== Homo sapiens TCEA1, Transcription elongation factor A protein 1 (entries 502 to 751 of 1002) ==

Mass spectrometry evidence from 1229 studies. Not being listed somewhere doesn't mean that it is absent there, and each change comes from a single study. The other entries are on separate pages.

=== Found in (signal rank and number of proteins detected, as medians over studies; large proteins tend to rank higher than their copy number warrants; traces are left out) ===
fibroblasts: rank 1800 of 6800 (5 studies, 1300 to 3200)
bone marrow mesenchymal progenitor cells: rank 1300 of 3500 (1 study)
pheochromocytoma cells: rank 1300 of 3600 (1 study)
pleura: rank 1700 of 5500 (1 study)
umbilical vein endothelial cells: rank 1600 of 5400 (5 studies, 920 to 2100)
HFFF-TERT fibroblasts (Homo sapiens with Human betaherpesvirus 5): rank 1900 of 7000 (2 studies, 1700 to 2100)
jejunal mucosa: rank 1800 of 6400 (1 study)
RPE1 cells: rank 1400 of 3800 (4 studies, 1000 to 2700)
iPSC-derived cardiomyocytes: rank 1700 of 6000 (5 studies, 660 to 2900)
HGEK-16 gingival keratinocytes (Homo sapiens with Aggregatibacter aphrophilus): rank 1300 of 3300 (1 study)
endothelial colony forming cells: rank 2100 of 8300 (1 study)
HPNE cells: rank 1600 of 4900 (1 study)
pelvis: rank 1700 of 5400 (1 study)
MDA-MB-415 cells: rank 1400 of 4000 (1 study)
tumor pericytes: rank 1700 of 5600 (1 study)
diffuse intrinsic pontine glioma cells: rank 1200 of 2600 (1 study)
HSMM-C3 cells: rank 1500 of 4100 (1 study)
endothelial cells: rank 1500 of 4300 (1 study)
aortic endothelial cells: rank 1800 of 6100 (2 studies, 1600 to 2000)
ascending colon: rank 1100 of 2300 (1 study)
neutrophils: rank 1200 of 2700 (2 studies, 500 to 1900)
HGEK-16 gingival keratinocytes (Homo sapiens with Aggregatibacter aphrophilus with Aggregatibacter actinomycetemcomitans): rank 1300 of 3300 (1 study)
cortical plate: rank 1200 of 2600 (1 study)
cholangiocytes: rank 2000 of 7500 (1 study)
Huh7 cells (Homo sapiens with MERS coronavirus): rank 1900 of 6900 (1 study)
transplanted colon organoids: rank 1600 of 4700 (1 study)
liver sinusoidal endothelial cells: rank 1900 of 6800 (1 study)
keratinocytes: rank 1500 of 4100 (4 studies, 1100 to 2300)
Hs 766T cells: rank 1200 of 2700 (1 study)
HUVEC: rank 1900 of 6300 (6 studies, 1000 to 2200)
bronchoalveolar lavage fluid: rank 1600 of 4600 (1 study)
NCI-H292 cells: rank 1800 of 6000 (1 study)
oral squamous cell carcinoma: rank 1600 of 4600 (1 study)
skin fibroblasts: rank 1600 of 4300 (8 studies, middle half 1300 to 1600)
tumor interstitial fluid: rank 1100 of 2200 (1 study)
HGEK-16 gingival keratinocytes: rank 1300 of 3100 (1 study)
fibroblasts (Homo sapiens with Murine respirovirus): rank 2100 of 7300 (1 study)
NBL-S cells: rank 1500 of 3900 (1 study)
HFF-1 cells (Homo sapiens with Human betaherpesvirus 5): rank 1700 of 5100 (1 study)
coronary artery smooth muscle cells: rank 1400 of 3600 (2 studies, 1400 to 1500)
N/TERT keratinocytes: rank 1700 of 4700 (1 study)
pancreas: rank 1400 of 3600 (6 studies, 1300 to 2400)
ileum: rank 1400 of 3500 (1 study)
cortical organoids: rank 1700 of 4900 (4 studies, 1500 to 2500)
ERα-CALUX cells: rank 1700 of 4700 (1 study)
Huh7 xenograft tumor (Homo sapiens with Mus musculus): rank 1600 of 4400 (1 study)
ovary: rank 1500 of 3600 (2 studies, 1400 to 1500)
NCI-H1975 cells: rank 1800 of 5500 (2 studies, 1600 to 2000)
primary hepatocytes: rank 1800 of 5400 (2 studies, 1600 to 2000)
pluripotent stem cell-derived neurons: rank 1600 of 4100 (1 study)
lung: rank 1600 of 4000 (8 studies, middle half 1300 to 1800)
neuroepithelial stem cells: rank 1400 of 3200 (1 study)
LM3 cells: rank 1800 of 5300 (1 study)
head and neck squamous cell carcinoma tumor: rank 2400 of 9200 (1 study)
osteoblasts: rank 2100 of 7100 (1 study)
WPMY-1 cells: rank 1400 of 3100 (1 study)
thyroid: rank 1100 of 1900 (2 studies, 1000 to 1100)
lung endothelial cells: rank 2300 of 8500 (1 study)
lung adenocarcinoma cells: rank 2100 of 7100 (2 studies, 650 to 3600)
lymph node: rank 1100 of 2000 (1 study)
SGBS preadipocytes: rank 1300 of 2600 (1 study)
astrocytes: rank 1600 of 4000 (3 studies, 550 to 1900)
OV231 cells: rank 2100 of 7200 (1 study)
PC-3 and PC-3M cells: rank 1300 of 2600 (1 study)
MDA-MB-435 cells: rank 1100 of 2000 (1 study)
lentoid bodies: rank 2400 of 8700 (1 study)
hepatocyte-like cells: rank 1400 of 3300 (1 study)
prostate tumor orthograft (Homo sapiens with Mus musculus): rank 1400 of 3100 (1 study)
kidney endothelial cells: rank 2300 of 8500 (1 study)
placenta: rank 1000 of 1600 (1 study)
SCC-25 cells: rank 1500 of 3300 (1 study)
Huh-7 Lunet cells: rank 1300 of 2700 (1 study)
LN-18 cells: rank 1200 of 2300 (1 study)
hippocampus: rank 1800 of 4700 (2 studies, 1200 to 2300)
trophectoderm stem cells: rank 1400 of 3000 (1 study)
dermal lymphatic endothelial cells: rank 1800 of 4600 (1 study)
pancreatic tumor: rank 2300 of 8200 (2 studies, 1500 to 3200)
bone marrow stromal cells: rank 1400 of 2800 (2 studies, 990 to 1800)
KGN cells: rank 1700 of 4100 (3 studies, 1600 to 1900)
H1792 cells: rank 1400 of 2900 (1 study)
adipose tissue mast cells: rank 1400 of 3000 (1 study)
colon: rank 1700 of 4400 (7 studies, 580 to 2200)
H1975 cells: rank 1400 of 3000 (1 study)
GAMG cells: rank 2200 of 7000 (2 studies, 1700 to 2700)
hepatic progenitor cells: rank 1500 of 3400 (1 study)
alveolar type 2 epithelial cells: rank 1300 of 2600 (1 study)
IMR-90 cells: rank 2300 of 7500 (1 study)
acute myeloid leukemia cells: rank 1700 of 4300 (1 study)
prostate cancer organoids: rank 2200 of 7100 (1 study)
H226 cells: rank 1500 of 3100 (1 study)
skin: rank 1800 of 4700 (5 studies, 1300 to 3100)
iPSC-derived myoblasts: rank 2000 of 5700 (1 study)
SK-N-SH cells: rank 1500 of 3300 (1 study)
cartilage chondrocytes: rank 1500 of 3100 (1 study)
granulosa cells: rank 1800 of 4600 (3 studies, 1700 to 2900)
myotubes: rank 1600 of 3500 (2 studies, 1200 to 1900)
iPSC-derived midbrain dopaminergic neurons: rank 2200 of 6800 (2 studies, 1600 to 2800)
BT12 cells: rank 1300 of 2400 (1 study)
SaOS-2 cells: rank 2000 of 5400 (2 studies, 700 to 3300)
THP-1 macrophages (Homo sapiens with Vaccinia virus): rank 2300 of 7200 (1 study)
Huh7 cells (Homo sapiens with Poliovirus): rank 1100 of 1800 (1 study)
olfactory neuroepithelial cells: rank 1500 of 2900 (1 study)
fibroblasts (Homo sapiens with Human betaherpesvirus 5): rank 2200 of 6900 (1 study)
SK-N-SH cells (Homo sapiens with West Nile virus): rank 1500 of 3200 (1 study)
distal colon: rank 1100 of 1600 (1 study)
fibroblasts (Homo sapiens with human cytomegalovirus): rank 2200 of 6600 (1 study)
Huh7 cells (Homo sapiens with Dengue virus): rank 1200 of 1800 (1 study)
intermediate monocytes: rank 1800 of 4100 (1 study)
cardiac fibroblasts: rank 1600 of 3200 (2 studies, 1500 to 1600)
thyroid gland: rank 1800 of 4100 (2 studies, 1300 to 2200)
dental pulp stem cells: rank 1800 of 4400 (1 study)
SK-N-SH cells (Homo sapiens with Japanese encephalitis virus): rank 1600 of 3200 (1 study)
pancreatic stellate cells: rank 1800 of 4200 (1 study)
myoblasts: rank 1200 of 2000 (1 study)
HEK293A cells: rank 1800 of 4400 (1 study)
PC-3 cells: rank 2300 of 6600 (8 studies, middle half 1600 to 2900)
colorectal tumor: rank 1800 of 4000 (5 studies, 1200 to 2400)
infected red blood cells (Plasmodium falciparum with Homo sapiens): rank 1200 of 1900 (1 study)
A673 cells: rank 2200 of 5900 (2 studies, 1800 to 2600)
lung tumor: rank 1900 of 4700 (5 studies, 1300 to 2200)
kidney tubulointerstitium: rank 2300 of 6800 (1 study)
colon mucosa: rank 1800 of 4200 (3 studies, 1300 to 2200)
iPSC-derived astrocytes: rank 2300 of 6900 (3 studies, 490 to 2400)
monocyte-derived macrophages: rank 2200 of 5800 (5 studies, 1900 to 3800)
hTERT-BJ-5ta fibroblasts: rank 1400 of 2300 (1 study)
MKN45 cells: rank 1400 of 2400 (1 study)
teratoma: rank 1700 of 3400 (1 study)
nasal epithelium ALI culture: rank 1900 of 4300 (1 study)
pelvis bone marrow: rank 2100 of 5500 (1 study)
cortical neurons: rank 1300 of 2200 (1 study)
RH36 cells: rank 1900 of 4300 (1 study)
anterior lens capsule: rank 2200 of 5500 (1 study)
microglia: rank 2500 of 7200 (1 study)
bone marrow mesenchymal stem cells: rank 2200 of 5500 (2 studies, 1900 to 2500)
pericytes: rank 2400 of 6500 (1 study)
liver endothelial cells: rank 2700 of 8400 (1 study)
cytotrophoblast progenitor cells: rank 1600 of 2900 (1 study)
internal thoracic artery endothelial cells: rank 1600 of 3000 (1 study)
bone marrow stromal stem cells: rank 1800 of 3700 (1 study)
prostate: rank 2000 of 4700 (2 studies, 1700 to 2300)
cardiac endothelial cells: rank 2700 of 8400 (1 study)
differentiated neurons: rank 1700 of 3200 (1 study)
skin mast cells: rank 1600 of 2900 (1 study)
K029A cells: rank 2400 of 6600 (1 study)
skin organoid epidermis: rank 2500 of 7100 (1 study)
nasal epithelium ALI culture (Homo sapiens with Severe acute respiratory syndrome coronavirus 2): rank 2000 of 4300 (1 study)
iPSC-derived cardioids: rank 2100 of 4600 (1 study)
intestinal epithelial cell monolayers: rank 2300 of 5500 (1 study)
EGI-1 cells: rank 2400 of 5800 (1 study)
placental villi (Homo sapiens with Zika virus): rank 1800 of 3200 (1 study)
synovial membrane: rank 2600 of 7000 (1 study)
urothelial tumor cells: rank 1900 of 3700 (1 study)
testis: rank 2400 of 5700 (1 study)
kidney cortex: rank 2100 of 4600 (2 studies, 2100 to 2200)
PEO1 cells: rank 2500 of 6300 (1 study)
HFF-1 cells: rank 2300 of 5400 (3 studies, 1800 to 2300)
cardiac organoids: rank 2600 of 6600 (1 study)
monocyte-derived mature dendritic cells: rank 2000 of 3900 (1 study)
cervical squamous cell carcinoma cells: rank 2600 of 6300 (1 study)
mature monocyte-derived dendritic cells: rank 2000 of 3800 (1 study)
white matter: rank 2700 of 6900 (1 study)
blood outgrowth endothelial cells: rank 3000 of 8300 (1 study)
liver: rank 2300 of 4800 (14 studies, middle half 2000 to 2800)
colon submucosa/wall: rank 1800 of 3000 (1 study)
induced hepatocytes: rank 2600 of 5900 (1 study)
small airway: rank 1700 of 2600 (1 study)
intestinal organoid monolayers (Homo sapiens with microbial community): rank 2700 of 6300 (1 study)
proximal tubular epithelial cells: rank 2700 of 6400 (1 study)
kidney: rank 2500 of 5400 (2 studies, 2000 to 3100)
adipose-derived stem cells: rank 1900 of 3100 (1 study)
glioblastoma tumor: rank 1900 of 3100 (1 study)
limbal epithelial stem cells: rank 2200 of 4100 (1 study)
THP-1 cells (Homo sapiens with Mycobacterium marinum): rank 1900 of 3100 (1 study)
urinary bladder: rank 2400 of 4600 (1 study)
melanoma tumor: rank 1800 of 2700 (1 study)
olfactory mucosa: rank 2000 of 3300 (1 study)
epidermis of skin equivalent: rank 2100 of 3700 (1 study)
colon goblet cells: rank 2900 of 6800 (1 study)
monocyte-derived mature dendritic cells (Homo sapiens with Human alphaherpesvirus 1): rank 2200 of 3900 (1 study)
iPSC-derived macrophages: rank 2400 of 4500 (4 studies, 2000 to 2600)
mature monocyte-derived dendritic cells (Homo sapiens with human herpesvirus 1): rank 2200 of 3800 (1 study)
hepatic stellate cells: rank 2800 of 6400 (1 study)
thoracic aorta: rank 2900 of 6800 (1 study)
femoral artery: rank 2200 of 3600 (1 study)
macrophages: rank 2200 of 3900 (1 study)
NCI-H838 cells: rank 2000 of 3100 (1 study)
epithelial cells: rank 1900 of 2900 (1 study)
hepatocytes: rank 2400 of 4300 (4 studies, 2200 to 3300)
rectal cancer: rank 2300 of 4000 (1 study)
amniotic fluid cells: rank 1900 of 2700 (1 study)
CuFi-5 cells: rank 2200 of 3700 (1 study)
monocyte-derived mature dendritic cells (Homo sapiens with Human alphaherpesvirus 2): rank 2300 of 3900 (1 study)
mature monocyte-derived dendritic cells (Homo sapiens with human herpesvirus 2): rank 2300 of 3800 (1 study)
liver spheroids: rank 2800 of 5900 (1 study)
skeletal muscle myotubes: rank 2100 of 3400 (2 studies, 1800 to 2500)
blood: rank 2200 of 3400 (1 study)
Tig120 fibroblasts: rank 2200 of 3500 (1 study)
blood neutrophils: rank 2500 of 4500 (3 studies, 2400 to 2700)
carotid atherosclerotic plaque: rank 2600 of 4400 (1 study)
cerebellum: rank 2400 of 3800 (1 study)
meibomian gland carcinoma cells: rank 2400 of 3800 (1 study)
paraganglioma: rank 2300 of 3500 (1 study)
craniopharyngioma: rank 2400 of 3600 (1 study)
bronchial epithelial cells: rank 2400 of 3600 (2 studies, 1200 to 3700)
entorhinal cortex: rank 2800 of 4800 (1 study)
mesangial cells: rank 3400 of 6800 (1 study)
bile duct: rank 2800 of 4600 (1 study)
dentate gyrus: rank 2900 of 4900 (1 study)
brain: rank 3000 of 5100 (3 studies, 2500 to 3000)
valve interstitial cells: rank 3600 of 7600 (1 study)
N/TERT-1 keratinocytes: rank 3500 of 6900 (1 study)
cultured adipocytes: rank 3300 of 6000 (1 study)
vertebra bone marrow: rank 3200 of 5400 (1 study)
HEK293T cells (Homo sapiens with Severe acute respiratory syndrome coronavirus 2): rank 3300 of 5200 (1 study)
right atrium: rank 3300 of 5200 (2 studies, 3200 to 3500)
adrenal gland: rank 3900 of 6900 (2 studies, 3500 to 4300)
placenta barrier model: rank 4000 of 7000 (1 study)
bronchial epithelial cells (Homo sapiens with Severe acute respiratory syndrome-related coronavirus): rank 3700 of 5400 (1 study)
bronchial epithelial cells (Homo sapiens with Severe acute respiratory syndrome coronavirus 2): rank 3700 of 5400 (1 study)
prefrontal cortex: rank 4700 of 8500 (1 study)
organotypic epidermis: rank 4400 of 6700 (1 study)

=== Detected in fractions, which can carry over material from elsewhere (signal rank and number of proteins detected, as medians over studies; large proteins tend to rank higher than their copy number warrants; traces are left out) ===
naive pluripotent stem cells, chromatin: rank 150 of 5600 (1 study)
SU-DHL-5 cells, chromatin: rank 180 of 3400 (1 study)
U2OS cells, nucleus: rank 220 of 3100 (1 study)
stomach, ultrafiltrate below 10 kDa: rank 160 of 1700 (1 study)
HL-60 cells, nucleus: rank 170 of 1900 (1 study)
MDS-L cells, nucleus: rank 260 of 2400 (1 study)
BLaER1 cells, chromatin: rank 380 of 4800 (1 study)
K562 cells, NP-40-soluble fraction: rank 480 of 5400 (1 study)
KBM-7 cells, chromatin: rank 400 of 3200 (1 study)
MCF10A cells, extracellular vesicles: rank 420 of 2100 (1 study)
MEG-01 cells, secretome: rank 470 of 2300 (1 study)
COLO 205 cells, culture medium: rank 470 of 2200 (1 study)
iPSC-derived cardiac fibroblast matrix, decellularized extracellular matrix: rank 800 of 5700 (1 study)
KM12L4a cells, culture medium: rank 560 of 2700 (1 study)
BEAS-2B cells, nucleus: rank 650 of 3600 (1 study)
LS1034 cells, culture medium: rank 860 of 5700 (1 study)
brain microvascular endothelial cells, culture medium: rank 470 of 1700 (1 study)
KG-1a cells, SMA-resistant membranes: rank 600 of 2700 (1 study)
aorta, heparin cation exchange peak: rank 540 of 1900 (1 study)
MIA PaCa-2 cells, soluble fraction: rank 580 of 2000 (1 study)
HD-MB03 cells, nucleus: rank 620 of 2200 (1 study)
fibroblasts, nucleus: rank 1100 of 6600 (1 study)
U937 cells, culture medium: rank 620 of 2100 (1 study)
HEK293 cells, nucleoplasm: rank 860 of 3700 (2 studies, 730 to 980)
pancreatic ductal adenocarcinoma cells, secretome: rank 800 of 3100 (1 study)
PANC-1 cells, culture medium: rank 770 of 2800 (1 study)
lung cancer cell lines, culture medium: rank 940 of 4100 (1 study)
fibroblasts, nucleus (Homo sapiens with Murine respirovirus): rank 1200 of 6600 (1 study)
HEK293 cells, soluble fraction: rank 960 of 4300 (1 study)